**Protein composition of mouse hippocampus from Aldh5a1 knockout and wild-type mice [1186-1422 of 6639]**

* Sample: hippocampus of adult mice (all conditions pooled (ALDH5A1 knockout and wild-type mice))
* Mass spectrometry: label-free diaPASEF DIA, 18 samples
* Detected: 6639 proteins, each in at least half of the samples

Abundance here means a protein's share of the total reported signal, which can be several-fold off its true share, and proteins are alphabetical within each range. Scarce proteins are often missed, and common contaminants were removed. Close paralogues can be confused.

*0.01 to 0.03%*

* Acaa1a
* Acot1
* Acsf2
* Actn2
* Ahcyl1
* Aifm1
* Aimp1
* Ak4
* Ap1m1
* Apoa2
* Appl1
* Arfgef2
* Astn1
* Atad3a
* Atat1
* Atp6v0c
* Atp8a1
* Atxn10
* Bid
* Bola2
* Bphl
* Cacna2d1
* Cacna2d3
* Camk1d
* Caprin1
* Carhsp1
* Cask
* Caskin1
* Cdk5
* Chmp5
* Clip2
* Clns1a
* Cmas
* Cnksr2
* Coasy
* Copb1
* Copb2
* Copg1
* Cops6
* Coro7
* Cpsf6
* Cuta
* Cyp46a1
* Cyria
* Cyth2
* Dclk2
* Dctn6
* Ddb1
* Ddost
* Ddx17
* Dgkb
* Dgkg
* Dlat
* Dnaja2
* Dnaja3
* Dnm2
* Dnpep
* Dpy30
* Dync1li2
* Eci1
* Ehd1
* Eif3c
* Eif3k
* Eif4a1
* Emc4
* Enoph1
* Epb41l2
* Ewsr1
* Ezr
* F6RPJ9
* Fabp3
* Faf2
* Farp1
* Fcho2
* Fech
* Fis1
* Fkbp2
* Flot2
* Gabbr1
* Gad2
* Ganab
* Garem1
* Gde1
* Gdpd1
* Glrx5
* Gm49510
* Gmpr
* Gnas
* Gnb4
* Gps1
* Grhpr
* Grpel1
* Gspt2
* Hadh
* Hapln1
* Hepacam
* Hint2
* Hmgb3
* Hp1bp3
* Hpcal1
* Htt
* Hyou1
* Itm2b
* Itsn1
* Kiaa0513
* Klc1
* Kras
* Lbh
* Lgals1
* Lgalsl
* Lin7c
* Lnpk
* Lta4h
* Lypla2
* Macroh2a1
* Maoa
* Map2k4
* Mapk10
* Mcts1
* Mogs
* Mpst
* Mt1
* Myef2
* Naa15
* Nans
* Naxd
* Naxe
* Nceh1
* Ndufa11
* Ndufa3
* Ndufv3
* Nebl
* Necab2
* Npy
* Nrgn
* Ntrk3
* Opa3
* Opcml
* Pak1
* Pak2
* Pdcd5
* Pdcd6
* Pepd
* Pex5l
* Pfdn1
* Pgm1
* Pgp
* Phactr1
* Pip4k2a
* Pip4k2c
* Plaa
* Plec
* Ppa2
* Ppif
* Ppme1
* Ppp2r1b
* Ppp2r5d
* Prkar1b
* Prmt1
* Prnp
* Prpf19
* Prpf39
* Psma2
* Psma4
* Psmb7
* Psmc3
* Psmc4
* Psmc5
* Psmd12
* Psmd4
* Psmf1
* Ptk2
* Pycr2
* Q8C3W1 – Uncharacterized protein C1orf198 homolog
* Rab21
* Rab6a
* Rab9b
* Rars1
* Rasal1
* Rbbp9
* Rbm8a
* Rcan1
* Reep1
* Rgs6
* Rgs7
* Rnh1
* Rpl35a
* Rps29
* Ruvbl1
* Safb
* Scamp3
* Sdc3
* Sec22b
* Sepsecs
* Septin6
* Sf3b3
* Sh3gl1
* Slc1a3
* Slc25a18
* Slc25a23
* Slc38a1
* Slc4a10
* Slc7a5
* Snrpd2
* Snu13
* Sort1
* Srgap2
* Srgap3
* Stx6
* Sult4a1
* Synpo
* Tbc1d10b
* Tbc1d24
* Tf
* Thrap3
* Timm50
* Tmed9
* Tmx1
* Tmx3
* Tnik
* Trappc3
* Tsc22d1
* Tst
* Tubgcp6
* Ube3a
* Ubl4a
* Ubxn7
* Ufd1
* Urm1
* Usp9x
* Vars1
* Vat1
* Vcl
* Wasf1
* Wdr13
* Wdr77
* Wipf3